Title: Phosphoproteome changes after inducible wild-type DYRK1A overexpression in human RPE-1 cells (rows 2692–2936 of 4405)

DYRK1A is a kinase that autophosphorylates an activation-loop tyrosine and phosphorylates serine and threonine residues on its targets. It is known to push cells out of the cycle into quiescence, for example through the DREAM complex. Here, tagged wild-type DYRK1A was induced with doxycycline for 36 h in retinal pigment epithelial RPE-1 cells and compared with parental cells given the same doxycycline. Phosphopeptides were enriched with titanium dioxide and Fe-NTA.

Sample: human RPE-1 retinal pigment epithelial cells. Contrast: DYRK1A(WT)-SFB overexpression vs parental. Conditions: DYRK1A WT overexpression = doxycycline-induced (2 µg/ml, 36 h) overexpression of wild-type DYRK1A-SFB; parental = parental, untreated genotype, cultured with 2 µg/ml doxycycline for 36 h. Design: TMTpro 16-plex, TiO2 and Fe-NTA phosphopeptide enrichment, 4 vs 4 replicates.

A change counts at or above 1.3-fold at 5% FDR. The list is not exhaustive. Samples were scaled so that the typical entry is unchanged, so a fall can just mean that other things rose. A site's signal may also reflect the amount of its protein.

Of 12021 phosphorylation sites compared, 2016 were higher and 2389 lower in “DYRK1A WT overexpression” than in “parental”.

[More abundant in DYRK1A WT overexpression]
SH3 and multiple ankyrin repeat domains protein 2 (SHANK2 S1380) [Q9UPX8]: 1.5-fold; Supervillin (SVIL S549) [O95425]: 1.5-fold; Striated muscle preferentially expressed protein kinase (SPEG S557) [Q15772]: 1.5-fold; Mitogen-activated protein kinase kinase kinase kinase (MAP4K3 S398) [Q8IVH8]: 1.5-fold; Sprouty-related, EVH1 domain-containing protein 1 (SPRED1 S238) [Q7Z699]: 1.5-fold; Polycystin-2 (PKD2 S76) [Q13563]: 1.5-fold; Maspardin (SPG21 S304) [Q9NZD8]: 1.5-fold; Ras-related protein Rab-5A (RAB5A S193) [P20339]: 1.5-fold; Insulin receptor substrate 2 (IRS2 S1100) [Q9Y4H2]: 1.5-fold; Serpin H1 (SERPINH1 S141) [P50454]: 1.5-fold; Inactive rhomboid protein 2 (RHBDF2 S129) [Q6PJF5]: 1.5-fold; Receptor-type tyrosine-protein phosphatase kappa (PTPRK S856) [Q15262]: 1.5-fold; Gamma-taxilin (TXLNG S97) [Q9NUQ3]: 1.5-fold; Catenin beta-1 (CTNNB1 S675) [P35222]: 1.5-fold; Protein S100-A16 (S100A16 S103) [Q96FQ6]: 1.5-fold; BAG family molecular chaperone regulator 3 (BAG3 S173) [O95817]: 1.5-fold; Sodium/potassium-transporting ATPase subunit alpha-1 (ATP1A1 S216) [P05023]: 1.5-fold; TP53-binding protein 1 (TP53BP1 S1460) [Q12888]: 1.5-fold; Scavenger receptor class F member 2 (SCARF2 S687) [A0A096LNX8]: 1.5-fold; Protein phosphatase 1 regulatory subunit 29 (ELFN2 S619) [Q5R3F8]: 1.5-fold; Membrane-associated progesterone receptor component 1 (PGRMC1 S57) [O00264]: 1.5-fold; Tensin-1 (TNS1 S881) [Q9HBL0]: 1.5-fold.
Protein PRRC2A (PRRC2A S759) [P48634]: 1.5-fold; Tensin-1 (TNS1 S1024) [Q9HBL0]: 1.5-fold; SH3 domain-binding protein 1 (SH3BP1 S695) [Q9Y3L3]: 1.5-fold; Serine/threonine-protein kinase TAO1 (TAOK1 S417) [Q7L7X3]: 1.5-fold; 182 kDa tankyrase-1-binding protein (TNKS1BP1 S1620) [Q9C0C2]: 1.5-fold; Ras-related protein Rab-12 (RAB12 S21) [Q6IQ22]: 1.5-fold; A-kinase anchor protein 11 (AKAP11 S448) [Q9UKA4]: 1.5-fold; Eukaryotic translation initiation factor 5B (EIF5B S135) [A0A087WUT6]: 1.5-fold; AP2-associated protein kinase 1 (AAK1 T620) [Q2M2I8]: 1.5-fold; RB1-inducible coiled-coil protein 1 (RB1CC1 S653) [Q8TDY2]: 1.5-fold; Phosphoinositide 3-kinase regulatory subunit 4 (PIK3R4 S853) [Q99570]: 1.5-fold; PHD and RING finger domain-containing protein 1 (PHRF1 T727 and/or S731 and/or S735) [Q9P1Y6]: 1.5-fold; Presenilin (PSEN1 S274) [E7ES96]: 1.5-fold; Leucine zipper protein 1 (LUZP1 T958) [Q86V48]: 1.5-fold; Ankycorbin (RAI14 S286) [Q9P0K7]: 1.5-fold; IQ motif and SEC7 domain-containing protein 2 (IQSEC2 S412) [Q5JU85]: 1.5-fold; Centrosomal protein of 170 kDa protein B (CEP170B S989) [J3KQR7]: 1.5-fold; Liprin-beta-1 (PPFIBP1 S1003) [Q86W92]: 1.5-fold; Microtubule-associated protein 1A (MAP1A S2104) [P78559]: 1.5-fold; LIM domain only protein 7 (LMO7 S1510) [Q8WWI1]: 1.5-fold; Hepatocyte growth factor receptor (MET S966) [P08581]: 1.5-fold; LIM domain and actin-binding protein 1 (LIMA1 S373) [Q9UHB6]: 1.5-fold.
Pleckstrin homology-like domain family B member 2 (PHLDB2 T574) [Q86SQ0]: 1.5-fold; Apoptotic chromatin condensation inducer in the nucleus (ACIN1 T326) [Q9UKV3]: 1.5-fold; Sodium/hydrogen exchanger (SLC9A7 S545) [Q96T83]: 1.5-fold; Secretory carrier-associated membrane protein 2 (SCAMP2 S319) [O15127]: 1.5-fold; TBC1 domain family member 2B (TBC1D2B S957) [Q9UPU7]: 1.5-fold; LIM domain and actin-binding protein 1 (LIMA1 S507) [Q9UHB6]: 1.5-fold; 39S ribosomal protein L4, mitochondrial (MRPL4 S40) [Q9BYD3]: 1.5-fold; BAG family molecular chaperone regulator 4 (BAG4 T181) [O95429]: 1.5-fold; Pumilio homolog 1 (PUM1 S806) [Q14671]: 1.5-fold; Myomegalin (PDE4DIP S1277) [A0A087WVF8]: 1.5-fold; Homeobox protein cut-like 1 (CUX1 S1496) [P39880]: 1.5-fold; Transducin-like enhancer protein 4 (TLE4 S208) [Q04727]: 1.5-fold; Coiled-coil domain-containing protein 6 (CCDC6 S327) [Q16204]: 1.5-fold; SRSF protein kinase 1 (SRPK1 T514) [Q96SB4]: 1.5-fold; Rapamycin-insensitive companion of mTOR (RICTOR S1177) [Q6R327]: 1.5-fold; Roquin-2 (RC3H2 S1017) [Q9HBD1]: 1.5-fold; YEATS domain-containing protein 2 (YEATS2 S465) [Q9ULM3]: 1.5-fold; Serine/arginine repetitive matrix protein 2 (SRRM2 S2449) [Q9UQ35]: 1.5-fold; LIM domain only protein 7 (LMO7 S246) [Q8WWI1]: 1.5-fold; 182 kDa tankyrase-1-binding protein (TNKS1BP1 S494) [Q9C0C2]: 1.5-fold; Pecanex-like protein 1 (PCNX1 S571) [Q96RV3]: 1.5-fold; Inactive tyrosine-protein kinase PEAK1 (PEAK1 T1151) [Q9H792]: 1.5-fold.
MOB kinase activator 1A (MOB1A T35) [Q9H8S9]: 1.5-fold; LIM domain only protein 7 (LMO7 S1423) [Q8WWI1]: 1.5-fold; Inactive rhomboid protein 2 (RHBDF2 S385) [Q6PJF5]: 1.5-fold; Paxillin (PXN T249) [P49023]: 1.5-fold; Actin filament-associated protein 1 (AFAP1 S679) [Q8N556]: 1.5-fold; Zinc finger SWIM domain-containing protein 8 (ZSWIM8 S48) [A7E2V4]: 1.5-fold; Protein Shroom2 (SHROOM2 S779) [Q13796]: 1.5-fold; Insulin receptor substrate 2 (IRS2 S679) [Q9Y4H2]: 1.5-fold; Transmembrane protein 183A (TMEM183A S183) [Q8IXX5]: 1.5-fold; Tensin-2 (TNS2 S825) [Q63HR2]: 1.5-fold; Actin-binding LIM protein 3 (ABLIM3 S372) [O94929]: 1.5-fold; Transcriptional repressor p66-alpha (GATAD2A S100) [Q86YP4]: 1.5-fold; Nuclear pore complex protein Nup133 (NUP133 S45) [Q8WUM0]: 1.5-fold; Forkhead box protein K2 (FOXK2 S398) [Q01167]: 1.5-fold; Leucine zipper protein 1 (LUZP1 S659) [Q86V48]: 1.5-fold; DnaJ homolog subfamily C member 30, mitochondrial (DNAJC30 T140) [Q96LL9]: 1.5-fold; Survival motor neuron protein (SMN2 T25) [B4DP61]: 1.5-fold; Apical junction component 1 homolog (AJM1 S109) [C9J069]: 1.5-fold; Spectrin beta chain, non-erythrocytic 1 (SPTBN1 S2102) [Q01082]: 1.5-fold; N(6)-adenosine-methyltransferase catalytic subunit METTL3 (METTL3 T45) [Q86U44]: 1.5-fold; Large proline-rich protein BAG6 (BAG6 T1080) [P46379]: 1.5-fold; NF-kappa-B essential modulator (IKBKG S387) [Q9Y6K9]: 1.5-fold.
Mitochondrial dynamics protein MID51 (MIEF1 S59) [B0QY95]: 1.5-fold; Scavenger receptor class F member 2 (SCARF2 S698) [A0A096LNX8]: 1.5-fold; Tyrosine-protein phosphatase non-receptor type 1 (PTPN1 S50) [P18031]: 1.5-fold; Palmitoyltransferase ZDHHC18 (ZDHHC18 S61) [Q9NUE0]: 1.5-fold; Ankycorbin (RAI14 S289) [Q9P0K7]: 1.5-fold; Voltage-dependent calcium channel beta subunit-associated regulatory protein (CBARP S528) [Q8N350]: 1.5-fold; Talin-1 (TLN1 S2040) [Q9Y490]: 1.5-fold; Actin-binding protein WASF2 (WASF2 S474) [Q9Y6W5]: 1.5-fold; Battenin (CLN3 S14) [Q13286]: 1.5-fold; Ephrin type-A receptor 2 (EPHA2 S901) [P29317]: 1.5-fold; GRAM domain-containing protein 1A (GRAMD1A S267) [Q96CP6]: 1.5-fold; La-related protein 1 (LARP1 S766) [Q6PKG0]: 1.5-fold; Ankyrin repeat and KH domain-containing protein 1 (ANKHD1 S1593) [Q8IWZ3]: 1.5-fold; Tensin-1 (TNS1 T1432) [Q9HBL0]: 1.5-fold; Apoptosis-inducing factor 1, mitochondrial (AIFM1 S266) [O95831]: 1.5-fold; Rho guanine nucleotide exchange factor 12 (ARHGEF12 S1327) [Q9NZN5]: 1.5-fold; A-kinase anchor protein 13 (AKAP13 S1929) [Q12802]: 1.5-fold; Eukaryotic translation initiation factor 2A (EIF2A S506) [Q9BY44]: 1.5-fold; E3 ubiquitin-protein ligase rififylin (RFFL S226) [Q8WZ73]: 1.5-fold; Death-associated protein kinase 1 (DAPK1 S289) [P53355]: 1.5-fold; Zinc finger protein GLIS2 (GLIS2 S54) [Q9BZE0]: 1.5-fold; SH3 domain-binding protein 1 (SH3BP1 T626) [Q9Y3L3]: 1.5-fold.
HLA class I histocompatibility antigen, A alpha chain (HLA-A S359) [P04439]: 1.5-fold; DNA-binding protein RFX7 (RFX7 S322) [Q2KHR2]: 1.5-fold; Glycogen [starch] synthase, muscle (GYS1 S641) [P13807]: 1.5-fold; Cytospin-B (SPECC1 S312) [Q5M775]: 1.5-fold; Bromodomain adjacent to zinc finger domain protein 2A (BAZ2A S1770) [Q9UIF9]: 1.5-fold; V-type immunoglobulin domain-containing suppressor of T-cell activation (VSIR S248) [Q9H7M9]: 1.5-fold; Paired amphipathic helix protein Sin3a (SIN3A S1112) [Q96ST3]: 1.5-fold; DENN domain-containing protein 2A (DENND2A S309) [Q9ULE3]: 1.5-fold; E3 ubiquitin-protein ligase HUWE1 (HUWE1 S2888) [Q7Z6Z7]: 1.5-fold; A-kinase anchor protein 13 (AKAP13 S1647) [Q12802]: 1.5-fold; Protein LYRIC (MTDH T492) [Q86UE4]: 1.5-fold; Dystonin (DST S3123) [Q03001]: 1.5-fold.

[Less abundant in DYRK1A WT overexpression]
Microtubule-associated protein 1B (MAP1B T1963) [P46821]: 1.8-fold; E3 ubiquitin-protein ligase MYCBP2 (MYCBP2 S3478) [O75592]: 1.8-fold; Protein C-ets-1 (ETS1 S285) [P14921]: 1.8-fold; Pericentriolar material 1 protein (PCM1 S1231) [Q15154]: 1.8-fold; CLIP-associating protein 2 (CLASP2 S459) [O75122]: 1.8-fold; Myeloid leukemia factor 2 (MLF2 S238) [Q15773]: 1.8-fold; BTB/POZ domain-containing protein KCTD17 (KCTD17 T129) [Q8N5Z5]: 1.8-fold; Non-specific serine/threonine protein kinase (PAK1 S220) [Q13153]: 1.8-fold; Brefeldin A-inhibited guanine nucleotide-exchange protein 3 (ARFGEF3 S2079) [Q5TH69]: 1.8-fold.
Nuclear pore complex protein Nup153 (NUP153 T202) [P49790]: 1.8-fold; Acyl-CoA-binding protein (DBI S2) [P07108]: 1.8-fold; TP53-binding protein 1 (TP53BP1 S999) [Q12888]: 1.8-fold; Nephrocystin-3 (NPHP3 S73) [Q7Z494]: 1.8-fold; Ubiquitin carboxyl-terminal hydrolase (USP36 S682) [Q9P275]: 1.8-fold; Heterogeneous nuclear ribonucleoprotein U-like protein 1 (HNRNPUL1 S662) [Q9BUJ2]: 1.8-fold; Ubiquitin carboxyl-terminal hydrolase 13 (USP13 S630) [Q92995]: 1.8-fold; Casein kinase I isoform epsilon (CSNK1E S389) [P49674]: 1.8-fold; Nuclear pore complex protein Nup133 (NUP133 S50) [Q8WUM0]: 1.8-fold.
Zinc finger protein ubi-d4 (DPF2 S142) [Q92785]: 1.8-fold; Nipped-B-like protein (NIPBL S350) [Q6KC79]: 1.8-fold; Histone acetyltransferase KAT8 (KAT8 S348) [Q9H7Z6]: 1.8-fold; Rap guanine nucleotide exchange factor 1 (RAPGEF1 S311) [Q13905]: 1.8-fold; Signal-induced proliferation-associated 1-like protein 1 (SIPA1L1 S162) [O43166]: 1.8-fold; Rho GTPase-activating protein 7 (DLC1 S856) [Q96QB1]: 1.8-fold; Forkhead box protein O3 (FOXO3 S284) [O43524]: 1.8-fold; UPF0693 protein C10orf32 (C10orf32-ASMT S45) [A0A0B4J1R7]: 1.8-fold; Protein INSYN2B (INSYN2B S17) [A6NMK8]: 1.8-fold.
Neuroblast differentiation-associated protein AHNAK (AHNAK S5864) [Q09666]: 1.8-fold; Histone-lysine N-methyltransferase EHMT2 (EHMT2 S1187) [Q96KQ7]: 1.8-fold; Phosphatidylinositide phosphatase SAC2 (INPP5F S1103) [Q9Y2H2]: 1.8-fold; Intracellular hyaluronan-binding protein 4 (HABP4 S7) [Q5JVS0]: 1.8-fold; Flap endonuclease 1 (FEN1 S352) [P39748]: 1.8-fold; Spliceosome RNA helicase DDX39B (DDX39B T172) [Q13838]: 1.8-fold; Forkhead box protein C2 (FOXC2 S288) [Q99958]: 1.8-fold; YY1-associated protein 1 (GON4L S1255) [Q3T8J9]: 1.8-fold; Nucleoporin NDC1 (NDC1 S406) [Q9BTX1]: 1.8-fold.
Heterogeneous nuclear ribonucleoprotein K (HNRNPK S216) [P61978]: 1.8-fold; PC4 and SFRS1-interacting protein (PSIP1 S177) [O75475]: 1.8-fold; Splicing factor ESS-2 homolog (ESS2 S292) [Q96DF8]: 1.7-fold; Serine/threonine-protein kinase N1 (PKN1 S533 and/or S537) [Q16512]: 1.7-fold; Transcriptional activator GLI3 (GLI3 S664) [P10071]: 1.7-fold; Desumoylating isopeptidase 1 (DESI1 S25) [Q6ICB0]: 1.7-fold; A-kinase anchor protein 11 (AKAP11 T981) [Q9UKA4]: 1.7-fold; E3 ubiquitin-protein ligase TRIP12 (TRIP12 S997) [Q14669]: 1.7-fold; RNA polymerase II-associated protein 1 (RPAP1 S72) [Q9BWH6]: 1.7-fold.
Transcription factor Sp4 (SP4 S46) [Q02446]: 1.7-fold; Small glutamine-rich tetratricopeptide repeat-containing protein alpha (SGTA S301) [O43765]: 1.7-fold; Nipped-B-like protein (NIPBL S318) [Q6KC79]: 1.7-fold; Microtubule-associated protein 1B (MAP1B T1282) [P46821]: 1.7-fold; Zinc finger homeobox protein 3 (ZFHX3 S1204) [Q15911]: 1.7-fold; Centrosomal protein POC5 (POC5 T101) [Q8NA72]: 1.7-fold; Protein PAT1 homolog 1 (PATL1 S179) [Q86TB9]: 1.7-fold; Drebrin-like protein (DBNL S272) [Q9UJU6]: 1.7-fold; Cytoskeleton-associated protein 4 (CKAP4 S17) [Q07065]: 1.7-fold.
Little elongation complex subunit 2 (ICE2 S326) [Q659A1]: 1.7-fold; Putative Polycomb group protein ASXL2 (ASXL2 S156) [Q76L83]: 1.7-fold; Acyl-CoA synthetase family member 2, mitochondrial (ACSF2 S17 and/or S18) [Q96CM8]: 1.7-fold; Cyclin-dependent kinase 16 (CDK16 S78) [Q00536]: 1.7-fold; Neuroblast differentiation-associated protein AHNAK (AHNAK T3716) [Q09666]: 1.7-fold; Signal-induced proliferation-associated protein 1 (SIPA1 S817) [Q96FS4]: 1.7-fold; General transcription factor 3C polypeptide 1 (GTF3C1 S1962) [Q12789]: 1.7-fold; Activity-dependent neuroprotector homeobox protein (ADNP S415) [Q9H2P0]: 1.7-fold; DENN domain-containing protein 1A (DENND1A S546) [Q8TEH3]: 1.7-fold.
Nance-Horan syndrome protein (NHS T1262) [Q6T4R5]: 1.7-fold; Transcription factor JunD (JUND S100) [P17535]: 1.7-fold; E3 SUMO-protein ligase RanBP2 (RANBP2 S2270) [P49792]: 1.7-fold; Tubulin beta-4B chain (TUBB4B S172) [P68371]: 1.7-fold; SWI/SNF-related matrix-associated actin-dependent regulator of chromatin subfamily A-like protein 1 (SMARCAL1 S129) [Q9NZC9]: 1.7-fold; Mth938 domain-containing protein (AAMDC S46) [Q9H7C9]: 1.7-fold; Trafficking protein particle complex subunit 2B (TRAPPC2B S119) [P0DI82]: 1.7-fold; T-box transcription factor TBX2 (TBX2 S386) [Q13207]: 1.7-fold; Cytoplasmic tRNA 2-thiolation protein 2 (CTU2 S508) [Q2VPK5]: 1.7-fold.
LIM and SH3 domain protein 1 (LASP1 T104) [Q14847]: 1.7-fold; SUN domain-containing protein 2 (SUN2 S110 and/or S116) [Q9UH99]: 1.7-fold; Interleukin enhancer-binding factor 3 (ILF3 S888) [Q12906]: 1.7-fold; Glutamine and serine-rich protein 1 (QSER1 T1341 and/or S1348) [Q2KHR3]: 1.7-fold; Protein ARK2N (ARK2N S361) [Q96B23]: 1.7-fold; Phosphatidylinositol 5-phosphate 4-kinase type-2 beta (PIP4K2B S17) [P78356]: 1.7-fold; Heterogeneous nuclear ribonucleoprotein A1 (HNRNPA1 S364) [P09651]: 1.7-fold; Centromere protein Q (CENPQ S249) [Q7L2Z9]: 1.7-fold; cGMP-specific 3',5'-cyclic phosphodiesterase (PDE5A S86) [O76074]: 1.7-fold.
Zinc finger protein 827 (ZNF827 T506) [Q17R98]: 1.7-fold; Capping protein inhibiting regulator of actin dynamics (KIAA1211 S913) [F5H1N7]: 1.7-fold; Rho GTPase-activating protein 23 (ARHGAP23 S361) [Q9P227]: 1.7-fold; Structural maintenance of chromosomes protein 5 (SMC5 S35) [Q8IY18]: 1.7-fold; E3 ubiquitin-protein ligase TRIP12 (TRIP12 S991) [Q14669]: 1.7-fold; Cullin-4B (CUL4B T49) [Q13620]: 1.7-fold; B-cell CLL/lymphoma 9-like protein (BCL9L T129) [Q86UU0]: 1.7-fold; Chromosome-associated kinesin KIF4A (KIF4A S810) [O95239]: 1.7-fold; Serine/threonine-protein kinase Nek4 (NEK4 S661) [P51957]: 1.7-fold.
Exosome complex component RRP4 (EXOSC2 S124) [Q13868]: 1.7-fold; Forkhead box protein O1 (FOXO1 S287) [Q12778]: 1.7-fold; Filamin-C (FLNC S2624) [Q14315]: 1.7-fold; Regulating synaptic membrane exocytosis protein 2 (RIMS2 S463) [Q9UQ26]: 1.7-fold; Neuroblast differentiation-associated protein AHNAK (AHNAK S5857) [Q09666]: 1.7-fold; MAP7 domain-containing protein 1 (MAP7D1 S70) [Q3KQU3]: 1.7-fold; Granulins (GRN S435) [P28799]: 1.7-fold; Pre-mRNA cleavage complex 2 protein Pcf11 (PCF11 S777) [O94913]: 1.7-fold; ADP-ribosylation factor-like protein 6-interacting protein 4 (ARL6IP4 S182) [Q66PJ3]: 1.7-fold.
Disco-interacting protein 2 homolog A (DIP2A T98) [Q14689]: 1.7-fold; Proliferation marker protein Ki-67 (MKI67 T2750) [P46013]: 1.7-fold; Double-strand break repair protein MRE11 (MRE11 S602) [P49959]: 1.7-fold; LIM and SH3 domain protein 1 (LASP1 S151) [Q14847]: 1.7-fold; Tubulin polyglutamylase complex subunit 1 (TPGS1 S34) [Q6ZTW0]: 1.7-fold; Diphthine methyltransferase (DPH7 S353) [Q9BTV6]: 1.7-fold; TATA-binding protein-associated factor 2N (TAF15 S432) [Q92804]: 1.7-fold; Pleckstrin homology domain-containing family A member 2 (PLEKHA2 S349) [Q9HB19]: 1.7-fold; MAP7 domain-containing protein 2 (MAP7D2 S557) [Q96T17]: 1.7-fold.
Myristoylated alanine-rich C-kinase substrate (MARCKS T143) [P29966]: 1.7-fold; Kelch-like protein 3 (KLHL3 T206 and/or S208) [Q9UH77]: 1.7-fold; Transmembrane protein 201 (TMEM201 S454) [Q5SNT2]: 1.7-fold; BAG family molecular chaperone regulator 3 (BAG3 S269) [O95817]: 1.7-fold; Centrosomal protein of 170 kDa (CEP170 S636) [Q5SW79]: 1.7-fold; MAP kinase-interacting serine/threonine-protein kinase 2 (MKNK2 S437) [Q9HBH9]: 1.7-fold; Tight junction protein ZO-2 (TJP2 S450) [Q9UDY2]: 1.7-fold; Zinc finger CCHC domain-containing protein 8 (ZCCHC8 T496) [Q6NZY4]: 1.7-fold; U3 small nucleolar RNA-associated protein 14 homolog A (UTP14A T567) [Q9BVJ6]: 1.7-fold.
Microtubule cross-linking factor 2 (MTCL2 S1299) [O94964]: 1.7-fold; Leucine-rich repeat-containing protein 1 (LRRC1 T480) [Q9BTT6]: 1.7-fold; Acidic leucine-rich nuclear phosphoprotein 32 family member A (ANP32A S17) [P39687]: 1.7-fold; CLIP-associating protein 2 (CLASP2 S370) [O75122]: 1.7-fold; Myocardin-related transcription factor B (MRTFB S921) [Q9ULH7]: 1.7-fold; Calpastatin (CAST T410) [P20810]: 1.7-fold.